Title: LOC100808383 – Serine/threonine protein kinase, Glycine max

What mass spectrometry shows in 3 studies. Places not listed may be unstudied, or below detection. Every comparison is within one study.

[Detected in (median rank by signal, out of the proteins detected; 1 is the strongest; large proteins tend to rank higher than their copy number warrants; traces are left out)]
root  #1500 of 5500 (1 study)
leaf  #2400 of 7200 (1 study)
radicle  #1900 of 3100 (1 study)